## Sus scrofa TRAPPC6B – Trafficking protein particle complex subunit 6B [ENSSSCP00000005363]

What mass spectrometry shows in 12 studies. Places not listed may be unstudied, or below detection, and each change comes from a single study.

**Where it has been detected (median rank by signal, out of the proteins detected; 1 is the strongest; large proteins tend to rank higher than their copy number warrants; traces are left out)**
  caudate nucleus; no. 1500 of 5100 (1 study)
  cerebral cortex; no. 2100 of 4600 (1 study)
  heart; no. 1600 of 2400 (1 study)
  right atrium; no. 2400 of 5200 (1 study)
  left atrium; no. 2400 of 5200 (1 study)
  lung; no. 2600 of 6100 (1 study)
  longissimus dorsi muscle; no. 2500 of 5100 (1 study)
  stomach pylorus; no. 2000 of 3000 (1 study)
  right ventricle; no. 2700 of 5000 (1 study)
  pancreas; no. 3200 of 6900 (1 study)
  heart left ventricle; no. 2300 of 3500 (1 study)
  left ventricle; no. 2700 of 5000 (1 study)
  pancreatic ductal organoids; no. 3900 of 8300 (1 study)
  lung; no. 3000 of 4600 (1 study)
  liver; no. 3800 of 5600 (1 study)

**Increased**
  backfat of Ningxiang barrow pigs; 240 days vs 60 days of age: 1.4× (n=3)
  longissimus dorsi muscle of small-body Lijiang pigs; 6 months vs 0 months old, small-body Lijiang pigs: 1.8× (n=3)